Epsti1 – Epithelial-stromal interaction protein 1 in Mus musculus

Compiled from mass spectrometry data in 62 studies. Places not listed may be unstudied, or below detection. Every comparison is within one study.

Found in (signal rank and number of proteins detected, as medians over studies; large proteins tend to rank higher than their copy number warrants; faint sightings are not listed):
• naive CD4+ T cells	#710 of 4200 (2 studies, 560 to 860)
• naive CD8+ T cells	#1300 of 4700 (2 studies, 1200 to 1400)
• lung tumor	#1700 of 5500 (1 study)
• marginal zone B cells	#1800 of 4900 (1 study)
• splenic marginal zone B cells	#1800 of 4900 (1 study)
• spinal cord macrophages	#2500 of 8400 (1 study)
• B cells	#2300 of 4700 (2 studies, 2200 to 2500)
• CD8+ T cells	#2900 of 6700 (10 studies, middle half 1700 to 3300)
• spleen B cells	#2700 of 5900 (2 studies, 2500 to 2900)
• microglia	#3000 of 7000 (5 studies, 2000 to 3500)
• bone marrow-derived macrophages	#3100 of 7200 (2 studies, 2400 to 3800)
• CD4+ T cells	#3100 of 7100 (6 studies, 1200 to 3900)
• spleen	#3400 of 8200 (6 studies, 1600 to 5500)
• γδT17 cells	#3000 of 6100 (1 study)
• MII oocytes	#2900 of 5200 (2 studies, 2800 to 3000)
• cytotoxic T cells	#3300 of 6600 (5 studies, 3000 to 4200)
• late 1-cell embryo	#2900 of 5200 (2 studies, 2800 to 3100)
• T cells	#3200 of 6100 (3 studies, 840 to 3200)
• RAW264.7 cells	#3000 of 4900 (1 study)
• peritoneal exudate cells	#3200 of 4700 (1 study)
• splenic red pulp macrophages	#3900 of 6400 (1 study)
• thymus	#4500 of 7900 (2 studies, 4200 to 4800)
• Th2 cells	#4300 of 7100 (1 study)
• MutuDC cells	#4100 of 6400 (1 study)
• bone marrow inflammatory monocytes	#4400 of 6700 (1 study)

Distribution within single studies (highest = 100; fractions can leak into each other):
• microglia 100, cultured microglia 10

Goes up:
• LPS (24 h) vs untreated, wild type [bone marrow-derived macrophages from mice]: quantified only in WT LPS 24h (n=3)
• LPS (10 ng/ml, 24 h) vs untreated [bone marrow-derived macrophages differentiated in vitro with M-CSF from C57BL/6J mice]: 4.4× (n=4)
• FOXK1 overexpression vs empty vector, non-stimulated [primary CD4+ T cells from mice transduced with a Foxk1 vector vs primary CD4+ T cells from mice transduced with an empty vector]: 2.3× (n=4)
• FOXK1 overexpression vs empty vector, both activated with CD3/CD28 for 24 h [primary CD4+ T cells from mice transduced with a Foxk1 vector vs primary CD4+ T cells from mice transduced with an empty vector]: 2× (n=4)
• FOXK1 overexpression vs empty vector, both activated with CD3/CD28 for 48 h [primary CD4+ T cells from mice transduced with a Foxk1 vector vs primary CD4+ T cells from mice transduced with an empty vector]: 1.7× (n=4)
• LPS (24 h) vs untreated, in wild type cells [immortalized adult-derived mouse microglial (IMG) cells]: 2.5× (n=3)
• LPS (24 h) vs untreated, in Kdm5b knockout cells [immortalized adult-derived mouse microglial (IMG) cells]: 2.7× (n=3)
• LPS (100 ng/ml, 24 h) vs untrained [macrophages differentiated in culture from mouse Hoxb8 progenitors with M-CSF]: 3.2× (n=4)
• poly(I:C) (10 µg/ml, 24 h) vs untrained [macrophages differentiated in culture from mouse Hoxb8 progenitors with M-CSF]: 3.7× (n=4)
• LPS vs untreated, in ROSA control knockout cells [RAW264.7-Dox-Cas9 mouse macrophage cells with Cas9 induced by doxycycline]: 4× (n=3)
• 4 weeks vs 1 week of age [spleen of C57BL/6J mice]: 4.9× (n=10)

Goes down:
• activated vs naive [primary B cells from mouse lymph nodes]: 7.7× (n=3)
• LPS and IL-4 (24 h) vs naive [CD19+ B cells sorted from lymph nodes of adult C57BL/6 mice]: 1.5× (n=3)
• anti-CD40 (40 h) vs naive [B cells purified from lymph nodes of adult C57BL/6 mice]: 2.4× (n=3)
• anti-CD40 + IL-4 (40 h) vs naive [B cells purified from lymph nodes of adult C57BL/6 mice]: 4.1× (n=3)
• anti-IgM (40 h) vs naive [B cells purified from lymph nodes of adult C57BL/6 mice]: 13× (n=3)
• anti-IgM + anti-CD40 (40 h) vs naive [B cells purified from lymph nodes of adult C57BL/6 mice]: 7.9× (n=3); this study has 2 more such comparisons
• LPS plus dexamethasone vs LPS alone (24 h) [bone marrow-derived macrophages differentiated in vitro with M-CSF from C57BL/6J mice]: 2.8× (n=4)
• CD3/CD28 activation for 24 h vs non-stimulated, empty vector [primary CD4+ T cells from mice transduced with an empty vector]: 5.8× (n=4)
• CD3/CD28 activation for 48 h vs non-stimulated, empty vector [primary CD4+ T cells from mice transduced with an empty vector]: 5.7× (n=4)
• CD3/CD28 stimulation for 48 h vs not stimulated, Foxk1 knockout [CD8+ T cells from wild-type mice]: 7.2× (n=4)
• cycloheximide vs none, during 4.5 h anti-CD3 restimulation, wild type [in vitro activated cytotoxic T lymphocytes from mouse, maintained in IL-2]: 2.8× (n=4)
• cycloheximide vs none, during 4.5 h anti-CD3 restimulation, Usp30 knockout [in vitro activated cytotoxic T lymphocytes from mouse, maintained in IL-2]: 1.8× (n=4)
• anti-CD3 restimulation (4.5 h) vs IL-2 maintained unstimulated, both untreated [mouse cytotoxic T lymphocytes (CD8+ effector T cells) expanded in culture]: 1.7× (n=4)
• untreated culture for 12 h vs 0 h [cultured early preimplantation embryos of mice]: 3.3× (n=2)
• CpG vs mock [MutuDC dendritic cell line from mouse]: 3.4× (n=3)
• pathogenic Th2 (TSLP + anti-GITR) vs classical Th2 polarisation, in HDAC1 knockout cells [in vitro polarised CD4+ T cells from spleen and lymph nodes of mice]: 1.8× (n=4)

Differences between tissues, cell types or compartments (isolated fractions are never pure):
• lung vs liver [Mus musculus membranes]: quantified only in Liver untreated (n=3)

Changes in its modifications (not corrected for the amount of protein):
• S39 phosphorylation (Q8VDI1): MEK inhibitor vs DMSO [mouse Ba/F3 pro-B cells expressing JAK2 V617F]: quantified only in DMSO (n=4)